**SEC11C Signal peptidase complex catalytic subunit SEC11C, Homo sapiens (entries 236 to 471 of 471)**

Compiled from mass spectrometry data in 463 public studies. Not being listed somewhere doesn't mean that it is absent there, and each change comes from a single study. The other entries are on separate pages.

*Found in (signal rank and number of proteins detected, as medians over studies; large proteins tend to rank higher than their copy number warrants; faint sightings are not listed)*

Huh7 cells (Homo sapiens with Severe acute respiratory syndrome coronavirus 2)  #4300 of 7600 (1 study)
kidney endothelial cells  #4600 of 8500 (1 study)
Huh7 cells  #4300 of 7600 (5 studies, 3600 to 5000)
iPSC-derived microglia  #4100 of 6700 (2 studies, 3400 to 4700)
H441 cells  #4400 of 7700 (2 studies, 3700 to 5100)
293T cells  #4300 of 7600 (1 study)
peripheral blood leukemia cells  #3800 of 5600 (1 study)
NCI-H2030 cells  #4000 of 6500 (2 studies, 3300 to 4800)
HEK293T cells (Homo sapiens with Severe acute respiratory syndrome coronavirus 2)  #3600 of 5200 (1 study)
giant cell tumor of bone cells  #4200 of 7000 (1 study)
SNU-C5 cells (Homo sapiens with Escherichia coli)  #4800 of 9100 (1 study)
293T cells (Homo sapiens with Severe acute respiratory syndrome coronavirus 2)  #4400 of 7600 (1 study)
testis  #3800 of 5700 (1 study)
SNU-C5 cells  #4600 of 8000 (1 study)
Ewing sarcoma cells  #4400 of 7300 (1 study)
hTERT RPE-1 cells  #4400 of 7100 (1 study)
SW480 cells  #4800 of 8500 (1 study)
brain endothelial cells  #4800 of 8500 (1 study)
astrocytes  #3900 of 5600 (1 study)
U937 cells  #4200 of 6400 (1 study)
endothelial colony forming cells  #4900 of 8300 (1 study)
iPSC-derived neural cells  #4800 of 8300 (1 study)
enteroids  #4200 of 6300 (1 study)
OCI-AML5 cells  #4100 of 5900 (1 study)
myocardium  #4100 of 6000 (1 study)
SW620 cells  #4500 of 6800 (2 studies)
U2OS cells  #4600 of 7300 (6 studies, 2200 to 6400)
HPAC cells  #4200 of 6100 (1 study)
mesenchymal stem cells  #4300 of 6300 (1 study)
A431 cells  #4800 of 7900 (1 study)
lung endothelial cells  #5000 of 8500 (1 study)
aortic endothelial cells  #5000 of 8600 (1 study)
ARPE-19 cells  #4900 of 8300 (1 study)
HT-1080 cells  #4900 of 8200 (3 studies, 3000 to 5200)
A549 cells  #4900 of 8000 (3 studies, 4700 to 5300)
HAP1 cells  #5000 of 8300 (2 studies, 4200 to 5800)
liver endothelial cells  #5000 of 8400 (1 study)
cardiac endothelial cells  #5000 of 8400 (1 study)
trophectoderm-like cells  #5100 of 8600 (1 study)
SaOS-2 cells  #4600 of 7000 (1 study)
OV81.2 cells  #4700 of 7200 (1 study)
placenta barrier model  #4700 of 7000 (1 study)
MelJuSo cells  #4600 of 6700 (1 study)
foreskin fibroblasts  #4800 of 7200 (1 study)
SH-SY5Y cells  #5400 of 9400 (4 studies, 2700 to 6700)
osteoblasts  #4700 of 7100 (1 study)
MCF7 and T47D cells  #4900 of 7400 (1 study)
induced pluripotent stem cells  #5000 of 7800 (3 studies, 4500 to 5400)
cholangiocytes  #4900 of 7500 (1 study)
retinal pigment epithelium  #4800 of 7100 (1 study)
gastric cancer cell lines  #4900 of 7500 (1 study)
BE(2)-C cells  #4900 of 7400 (1 study)
embryonic stem cells  #5300 of 8400 (2 studies, 4400 to 6100)
SK-MEL-147 cells  #5200 of 8000 (1 study)
blood outgrowth endothelial cells  #5300 of 8300 (1 study)
D283 Med cells  #5800 of 9600 (1 study)
SK-MEL-28 cells  #6200 of 11000 (1 study)
iPSC-derived cardiomyocytes  #5600 of 8800 (2 studies, 3700 to 7500)
T24 cells  #5300 of 7700 (2 studies, 4000 to 6600)
MDA-MB-468 cells  #6300 of 11000 (1 study)
LS1034 cells  #5500 of 7900 (1 study)
kidney tubular epithelial cells  #6000 of 9200 (1 study)
1321N1 cells  #7300 of 11000 (1 study)

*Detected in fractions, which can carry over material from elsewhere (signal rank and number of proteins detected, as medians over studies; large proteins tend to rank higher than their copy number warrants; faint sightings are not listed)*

myeloma plasma cells, cell surface  #79 of 2000 (1 study)
MM.1S cells, cell surface  #120 of 2900 (1 study)
AMO-1 cells, cell surface  #470 of 3000 (2 studies, 210 to 730)
appendix, lysosome-enriched fraction  #420 of 2100 (1 study)
lung, extracellular vesicles  #460 of 1800 (1 study)
neuroblastoma xenograft, plasma membrane  #750 of 4500 (1 study)
MOLM-13 cells, mitochondria  #580 of 2100 (1 study)
metastatic melanoma tissue, extracellular vesicles  #1100 of 6000 (1 study)
IMR-5 cells, plasma membrane  #1100 of 4500 (1 study)
liver, microsomes  #1100 of 3800 (1 study)
NBL-S cells, plasma membrane  #1300 of 4800 (1 study)
HCT116 cells, nucleus  #1400 of 4700 (1 study)

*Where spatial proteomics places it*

endoplasmic reticulum  MRC-5 cells, U2OS cells, HEK293 cells, iNeurons, A549 cells
endoplasmic reticulum, including peroxisome  HCC827 cells, NCI-H322 cells

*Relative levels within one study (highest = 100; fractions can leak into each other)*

prostate cancer cell lines 100, skin cancer cell lines 90, stomach cancer cell lines 87, pleura cancer cell lines 84, down to upper aerodigestive tract cancer cell lines 38
SK-BR-3 cells 100, HCC1954 cells 48, HCC1569 cells 38, HCC1937 cells 38, down to MCF7 cells 17
SUM149PT cells 100, HCC1419 cells 51, T47D cells 36, HCC1143 cells 35, down to MDA-MB-157 cells 22
MDA-MB-453 cells 100, HCC2157 cells 53, SUM185PE cells 41, MDA-MB-231 cells 40, down to HCC1599 cells 20
hepatocytes 100, Kupffer cells 23, hepatic stellate cells 19, liver sinusoidal endothelial cells 10
RKO cells 100, HT-29 cells 23, induced pluripotent stem cells 20
HL-60 cells 100, SD-1 cells 82, MM1 cells 57, MV4-11 cells 54, down to OCI-AML3 cells 8
SK-MEL-3 cells 100, SH-4 cells 100, SK-MEL-1 cells 88, G-361 cells 81, down to RPMI-7951 cells 17
COG-LL-356h cells 100, CCRF-SB cells 78, TANOUE cells 67, TALL-104 cells 63, down to COG-LL-394h cells 8
TT cells 100, COR-L24 cells 9, SU.86.86 cells 7, KYSE-270 cells 6
HUVEC 100, iPSC-derived endothelial cells 98, induced pluripotent stem cells 24
Jurkat cells 100, HEK293T cells 32, CAL-33 cells 18, SK-N-AS cells 16
HepG2 cells 100, PLC/PRF/5 cells 79, HLF cells 62, HLE cells 52, down to PH5CH hepatocytes 2
SK-MEL-2 cells 100, Jurkat cells 77, BLM cells 58, LPS141 cells 48, down to MCF7 cells 10
SW1990 cells 100, HPAC cells 50, MIA PaCa-2 cells 21, AsPC-1 cells 8, down to Panc 10.05 cells 3
LNCaP cells 100, RKO cells 99, Jurkat cells 56, HepG2 cells 37, down to GAMG cells 1
HepG2 cells 100, PLC/PRF/5 cells 78, HLF cells 61, HLE cells 52, down to PH5CH cells 2
NOMO-1 cells 100, K562 cells 16, MOLM-16 cells 13
fractions of HEK293T cells: REEP5-positive ER membrane vesicles 100, microsomes 11, whole 7
fractions of MDA-MB-231 cells: motile vesicles 100, large extracellular vesicles 51, blebbisomes 21, small extracellular vesicles 1

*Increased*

22Rv1 prostate cancer cells vs benign RWPE-1 cells, both in MEM [human 22Rv1 prostate cancer cells vs human RWPE-1 benign prostate epithelial cells]: 5.9x (n=3)
BRAF-inhibitor-resistant A375R vs parental A375, both DMSO-treated [BRAF-inhibitor-resistant human A375R melanoma cells selected with PLX4032 vs human A375 melanoma cells]: 1.8x (n=4)
Crohn's disease affected area vs control [ascending colon biopsies from pediatric patients]: 3.7x (n=32)
ulcerative colitis affected area vs control [ascending colon biopsies from pediatric patients]: 8.2x (n=30)
SARS-CoV-2 infection vs mock [primary human brain astrocytes cultured from healthy cortical tissue]: 1.3x (n=3)
EBV infection (2 days) vs uninfected [primary B cells isolated from human peripheral blood and cultured]: 1.5x (n=3)
EBV infection (4 days) vs uninfected [primary B cells isolated from human peripheral blood and cultured]: 1.9x (n=3)
EBV infection (7 days) vs uninfected [primary B cells isolated from human peripheral blood and cultured]: 2.7x (n=3)
EBV infection (14 days) vs uninfected [primary B cells isolated from human peripheral blood and cultured]: 4x (n=3)
EBV infection (28 days) vs uninfected [primary B cells isolated from human peripheral blood and cultured]: 5.5x (n=3)
1% O2 vs 20% O2 for 7 days [primary human coronary artery endothelial cells cultured for 7 days]: quantified only in 1% O2 (n=5)
covalent PIN1 inhibitor CL41 vs DMSO [cultured human cells]: 1.4x (n=2)
covalent PIN1 inhibitor CL71 vs DMSO [cultured human cells]: 1.4x (n=2)
14 days of differentiation (PBS) vs undifferentiated [human neural stem cells differentiated in culture for 14 days vs human neural stem cells in culture]: 1.8x (n=3)
E326K GCase overexpression vs empty vector [human Flp-In T-REx HEK293 cells inducibly expressing V5-FLAG-tagged GCase or empty vector]: 1.8x (n=2)
MFN2-FLAG re-expression vs MFN2 knockout [human HEK293 cells]: 2.2x (n=5)
NDUFS2 knockout vs wild type [human HEK293T cells]: 1.5x (n=3)
TIMMDC1 knockout vs wild type [human HEK293T cells]: 1.8x (n=3)
MARCHF6 knockout vs non-targeting control [human HEK293T cells]: 3.1x (n=3)
HCMV infection (48 h) vs mock, in wild-type cells [human HFF-1 foreskin fibroblasts]: 1.6x (n=4)
HCMV infection (72 h) vs mock, in wild-type cells [human HFF-1 foreskin fibroblasts]: 3.1x (n=4)
HCMV infection (72 h) vs mock, in ZAP knockout cells [human HFF-1 foreskin fibroblasts]: 2.9x (n=4)
RSL3 vs vehicle (DMSO) [human HT-1080 fibrosarcoma cells]: 1.4x (n=3)
PHD2 and GSTP1 double knockout vs control [human HT29 colorectal cancer cells]: 1.5x (n=3)
50 µM mitragynine (24 h) vs DMSO vehicle [human HT-29 colorectal adenocarcinoma cells]: 1.6x (n=5)
ulcer edge vs paired non-involved tissue [ileal biopsies from patients with Crohn's disease]: 1.7x (n=8)
Inflachromene (5 days) vs untreated [proliferative early-passage human IMR90 lung fibroblasts]: 1.6x (n=3)
day 1 vs day 0 of neuronal differentiation [H9 human embryonic stem cells differentiating into induced neurons by NGN2 induction]: 2.5x (n=2)
day 2 vs day 0 of neuronal differentiation [H9 human embryonic stem cells differentiating into induced neurons by NGN2 induction]: 3.4x (n=2)
day 4 vs day 0 of neuronal differentiation [H9 human embryonic stem cells differentiating into induced neurons by NGN2 induction]: 3.2x (n=2)
day 6 vs day 0 of neuronal differentiation [H9 human embryonic stem cells differentiating into induced neurons by NGN2 induction]: 3.2x (n=2); this study has 3 more such comparisons
day 7 of neuronal induction vs undifferentiated iPSCs [human iPSC-derived cells carrying doxycycline-inducible NGN2, cultured feeder-free]: 5.4x (n=3)
day 14 of neuronal induction vs undifferentiated iPSCs [human iPSC-derived cells carrying doxycycline-inducible NGN2, cultured feeder-free]: 6.6x (n=3)
iPSC 201B7 vs parental dermal fibroblasts [human induced pluripotent stem cells 201B7 vs human dermal fibroblasts HDF1388 in culture]: 2.9x (n=3)
iPSC-derived endothelial cells (day 21) vs undifferentiated iPSCs [human iPSC-derived endothelial cells vs human induced pluripotent stem cells]: 3.6x (n=3)
1000 nM PTN vs untreated [human iPSC-derived microglia-like cells]: 1.6x (n=4)
day 3 of neuronal differentiation vs undifferentiated iPSCs [human KOLF2.1J iPSCs differentiated into neurons in culture]: 3.2x (n=5)
day 7 of neuronal differentiation vs undifferentiated iPSCs [human KOLF2.1J iPSCs differentiated into neurons in culture]: 6.4x (n=5)
day 10 of neuronal differentiation vs undifferentiated iPSCs [human KOLF2.1J iPSCs differentiated into neurons in culture]: 7.1x (n=5)
day 14 of neuronal differentiation vs undifferentiated iPSCs [human KOLF2.1J iPSCs differentiated into neurons in culture]: 9x (n=5); this study has 2 more such comparisons
day 13 of differentiation vs day 0 iPSCs [human Ff-I01 iPSCs differentiated into hepatocyte-like cells in 2D culture]: 2.3x (n=3)
day 17 of differentiation vs day 0 iPSCs [human Ff-I01 iPSCs differentiated into hepatocyte-like cells in 2D culture]: 6.9x (n=2)
day 21 of differentiation vs day 0 iPSCs [human Ff-I01 iPSCs differentiated into hepatocyte-like cells in 2D culture]: 8.6x (n=3)
CDS2 knockout vs control sgRNA [human K562 leukemia cells]: 2.1x (n=4)
imatinib-resistant ImR vs parental K562, both drug-free [human K562 chronic myeloid leukemia cells and their imatinib-resistant derivative ImR]: 2.7x (n=4)
LNCaP prostate cancer cells vs benign RWPE-1 cells, both in MEM [human LNCaP prostate cancer cells vs human RWPE-1 benign prostate epithelial cells]: 2x (n=3)
10 nM R1881 vs ethanol vehicle [human LNCaP cells grown in charcoal-stripped serum medium]: 4.8x (n=3)
lung tumor vs normal tumor-adjacent tissue [lung tissue of non-small cell lung cancer patients]: 2.5x (n=25)
CL1-5 cell line vs CL1-0 cell line [membrane proteins from human lung adenocarcinoma cell lines]: 12x (n=3)
tamoxifen-resistant (TAMR) cells with 4-hydroxytamoxifen vs parental cells in normal medium [human MCF7 breast cancer cells]: 1.6x (n=3)
CDS2 knockout vs control sgRNA [human NCI-H2030 lung cancer cells]: 2.2x (n=4)
EZH2 inhibitor vs DMSO [human OCI-Ly18 diffuse large B cell lymphoma cells]: 1.7x (n=4)
DOT1L inhibitor plus EZH2 inhibitor vs DMSO [human OCI-Ly18 diffuse large B cell lymphoma cells]: 1.7x (n=4)
EZH2 inhibitor vs DMSO [human OCI-Ly8 diffuse large B cell lymphoma cells]: 1.5x (n=4)
doxycycline-induced CDS2 knockout vs DMSO vehicle [human OMM2.5 uveal melanoma cells expressing Cas9 with a doxycycline-inducible CDS2 sgRNA]: 1.5x (n=3)
JWJ-01-306 (5 days) vs DMSO [human pancreatic ductal adenocarcinoma cells]: 2.7x (n=3)
sotorasib plus JWJ-01-306 vs sotorasib alone (5 days) [human pancreatic ductal adenocarcinoma cells]: 4.8x (n=3)
5 uM brequinar (24 h) vs DMSO [human PaTu-8902 pancreatic cancer cells]: 1.6x (n=3)
β-boswellic acid (50 µM, 48 h) vs untreated [human PC-3 prostate cancer cells]: 2x (n=3)
day 8 vs day 0 of neuronal induction, 2D culture [human ReNcell neural stem cells differentiated into neurons]: 1.6x (n=2)
day 18 vs day 0 of neuronal induction, 2D culture [human ReNcell neural stem cells differentiated into neurons]: 1.8x (n=2)
day 8 vs day 0 of neuronal induction, 3D culture [human ReNcell neural stem cells differentiated into neurons]: 1.5x (n=2)
day 18 vs day 0 of neuronal induction, 3D culture [human ReNcell neural stem cells differentiated into neurons]: 1.7x (n=2)
rosiglitazone vs DMSO (8 days) [in vitro differentiated human SGBS adipocytes]: 1.8x (n=3)
10 µM TBBPA vs DMSO (8 days) [in vitro differentiated human SGBS adipocytes]: 11x (n=4)
10 µM TCBPA vs DMSO (8 days) [in vitro differentiated human SGBS adipocytes]: 4.8x (n=4)
retinoic acid in 10% FBS for 6 days vs undifferentiated [human SH-SY5Y neuroblastoma cells]: 4x (n=3)
retinoic acid then retinoic acid plus TPA in 10% FBS for 6 days vs undifferentiated [human SH-SY5Y neuroblastoma cells]: 6x (n=3)
retinoic acid in 3% FBS for 6 days vs undifferentiated [human SH-SY5Y neuroblastoma cells]: 4.1x (n=3)
retinoic acid then retinoic acid plus TPA in 3% FBS for 6 days vs undifferentiated [human SH-SY5Y neuroblastoma cells]: 6.6x (n=3)
CDS2 knockout vs control sgRNA [human SK-MEL-2 melanoma cells]: 1.8x (n=4)
EZH2 inhibitor vs DMSO [human SU-DHL-6 diffuse large B cell lymphoma cells]: 1.7x (n=4)
DOT1L inhibitor plus EZH2 inhibitor vs DMSO [human SU-DHL-6 diffuse large B cell lymphoma cells]: 1.8x (n=4)
Pladienolide B (1.5 nM, 48 h) vs untreated [human SW620 colorectal adenocarcinoma cells]: 1.7x (n=3)
chronic vs acute stimulation at day 6 [in vitro stimulated primary human T cells]: 2.9x (n=3)
CPSF6 knockdown vs non-silencing control, both at 37 °C [human U-2 OS osteosarcoma cells]: 1.7x (n=4)
CPSF6 knockdown vs non-silencing control, both at 32 °C [human U-2 OS osteosarcoma cells]: 1.6x (n=4)
CPSF6 knockdown vs non-silencing control, both at 39 °C [human U-2 OS osteosarcoma cells]: 2.2x (n=4)
32 °C vs 37 °C in non-silencing control cells [human U-2 OS osteosarcoma cells]: 1.8x (n=4)
32 °C vs 37 °C in CPSF6 knockdown cells [human U-2 OS osteosarcoma cells]: 1.7x (n=4)
Bardoxolone vs DMSO [human U2OS cells]: 1.9x (n=4)
DON vs untreated [human U937 promonocytic cells]: 1.5x (n=3)
DON plus prostratin vs untreated [human U937 promonocytic cells]: 1.5x (n=3)
TBXT-inhibiting DARPin D4 vs control DARPin E3_5, both with non-targeting sgRNA [human UM-Chor1 chordoma cells expressing Cas9]: 2.5x (n=3)
TBXT-inhibiting DARPin D4 vs control DARPin E3_5, both with IGFBP3 knockout [human UM-Chor1 chordoma cells expressing Cas9]: 2x (n=3)
aging vs control [human WI-38 fibroblast cells]: 1.6x

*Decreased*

CR-1-31-B (10 nM, 36 h) vs DMSO [BRAF-inhibitor-resistant human A375R melanoma cells selected with PLX4032]: 1.6x (n=4)
adrenocortical tumour vs normal adrenal tissue [adrenal gland tissue from children]: 1.8x (n=32)
TGS1 knockdown vs control shRNA [human acute myeloid leukaemia cells]: 2x (n=3)
triple-negative breast tumor vs matched adjacent non-tumor tissue [surgically resected breast tissue from patients with triple-negative breast cancer]: 1.8x (n=9)
SARS-CoV-2 infection (24 h) vs mock [human Calu-3 cells]: 1.3x (n=3)
primary colorectal cancer tumour vs normal colon tissue [formalin-fixed paraffin-embedded tissue from colorectal cancer patients]: 1.9x (n=16)
Barrett's esophagus vs normal esophagus [esophageal biopsies from humans]: 5.3x (n=5)
neoplastic parenchyma vs histologically healthy acinar parenchyma [microdissected parenchymal regions of pancreas from pancreatic ductal adenocarcinoma patients]: 12x (n=9)
gefitinib-resistant HCC827/GR vs parental HCC827 [human HCC827 lung adenocarcinoma cells]: 3.9x (n=3)
heat shock vs control [crude chromatin fraction of human HEK293 cells]: 1.5x (n=3)
HA-tagged Orf9b expression vs mock, in wild-type cells [human HEK293 cells grown on galactose medium]: quantified only in WT mock (n=4)
COX6B1 knockout vs wild type [human HEK293 cells]: 1.9x (n=3)
chronic heat stress 39 °C for 4 days vs 37 °C, wild type [human HEK293T cells]: 1.6x (n=3)
chronic heat stress 39 °C for 1 day vs 37 °C, Hsp90α knockout [human HEK293T cells]: 1.5x (n=3)
chronic heat stress 39 °C for 4 days vs 37 °C, Hsp90α knockout [human HEK293T cells]: 1.8x (n=3)
chronic heat stress 39 °C for 1 day vs 37 °C, Hsp90β knockout [human HEK293T cells]: 1.6x (n=3)
chronic heat stress 39 °C for 4 days vs 37 °C, Hsp90β knockout [human HEK293T cells]: 1.7x (n=3)
14 days on 3D PDMS scaffolds vs day 0 [CD34-positive hematopoietic stem cells from mobilized peripheral blood of healthy donors, expanded in vitro]: 1.6x (n=4)
25 µM mitragynine (24 h) vs DMSO vehicle [human HT-29 colorectal adenocarcinoma cells]: 1.6x (n=5)
liver metastasis vs normal adjacent colon mucosa [liver tissue of patients with metastatic colorectal cancer vs colon tissue of patients with metastatic colorectal cancer]: 6.1x (n=4)
lymphocyte-rich hepatocellular carcinoma vs adjacent normal tissue [formalin-fixed paraffin-embedded liver tissue from patients with hepatocellular carcinoma]: 1.7x (n=13)
long-term estrogen-deprived (LTED) vs parental, both serum-starved and unstimulated [human MCF7 breast cancer cells]: 5.6x (n=3)
long-term estrogen deprivation vs parental regular medium [human MCF7 breast cancer cells]: 4.4x (n=3)
radioresistant vs parental (radiosensitive) [human MDA-MB-231 triple-negative breast cancer cells]: 6.4x (n=3)
day 120 vs day 40 in hSYN1::dTomato+ neurons [hSYN1::dTomato-positive cells FACS-sorted from telencephalic organoids grown from human H9 dual reporter stem cells]: 1.9x (n=3)
acinar cell carcinoma vs normal [formalin-fixed paraffin-embedded pancreas tissue from people]: 6.5x (n=9)
pancreatoblastoma vs normal [formalin-fixed paraffin-embedded pancreas tissue from people]: 13x (n=9)
pancreatic ductal adenocarcinoma vs normal [formalin-fixed paraffin-embedded pancreas tissue from people]: 18x (n=9)
signet ring carcinoma cells vs non-cancerous epithelial cells [laser-microdissected cells from formalin-fixed prostate tissue of a patient with signet ring cell carcinoma]: 2.4x (n=3)
ZNF217 knockout vs wild type [human RC-K8 lymphoma cell clones]: 1.4x (n=4)
palbociclib alone (enlarged) vs palbociclib plus Torin1 for 6 days [human RPE1 cells arrested in G1 with palbociclib]: 1.6x (n=3)
salivary duct carcinoma vs non-tumoral tissue [FFPE salivary gland tissue from patients]: 7x (n=3)
MZ1-resistant vs parental [human SUM159 breast cancer cells]: 1.9x (n=4)
EL133 vs Bardoxolone [human U2OS cells]: 1.8x (n=4)

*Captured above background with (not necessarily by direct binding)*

EMC1-myc (Bpa variants) pull-down vs empty vector control [anti-myc pull-downs from human HEK293T cells]: quantified only in EMC1-myc Bpa (n=4)
ER-tag anti-HA IP vs control-tag IP [human HEK293T cells expressing EMC3-mScarlet epitope-tag constructs]: quantified only in ER IP (n=3)
673A-Ald probe pull-down vs DMSO no-probe control [streptavidin pull-downs from human cells with doxycycline-induced NRAS Q61R expression after 14 days of senescence induction]: quantified only in 673A-Ald probe (n=4)
Cav-1 pull-down vs IgG isotype control pull-down [anti-Cav-1 pull-downs from human XG-21 myeloma cells vs anti-IgG isotype control pull-downs from human XG-21 myeloma cells]: quantified only in Cav-1 IP (n=5)

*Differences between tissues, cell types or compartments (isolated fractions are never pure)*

membrane/organelle fraction vs cytosol, resting cells [Homo sapiens CD4+ T cells]: 5.4x higher (n=3)
isolated cerebral vessels vs bulk cortical tissue [cortical brain tissue of healthy adult humans]: 8.9x higher (n=4)
immortalized HCMEC/D3 cells vs primary HBMVEC [Homo sapiens]: 1.7x lower (n=3)
hepatic stellate cells vs hepatocytes [Homo sapiens]: 5x lower (n=3)
HepG2 cells vs PH5CH hepatocytes [Homo sapiens]: 34x higher (n=3)
HLE cells vs PH5CH hepatocytes [Homo sapiens]: 18x higher (n=3)
HUVECs vs iPSCs [Homo sapiens]: 4.1x higher (n=3)
neurites vs somata, wild-type ZNF804A [Homo sapiens iPSC-derived cortical neurons]: 1.6x lower (n=5)
liver sinusoidal endothelial cells vs hepatocytes [Homo sapiens]: 9.5x lower (n=3)
MoVes vs small EVs [extracellular vesicles from human MDA-MB-231 breast cancer cells]: 48x higher (n=3)
hSYN1::dTomato+ neurons vs SOX2::EGFP+ progenitors at day 120 [Homo sapiens]: 1.4x lower (n=3)
ductal organoids vs exocrine tissue [Homo sapiens]: 5x lower (n=2)
islets vs exocrine tissue, non-pregnant [Homo sapiens]: 3.4x lower (n=6)
RKO cells vs iPSCs [Homo sapiens]: 5.1x higher (n=3)
RS4;11 B-ALL cells vs EBV B lymphoblastoid cells [Homo sapiens cell surface]: quantified only in EBV B cells (n=3)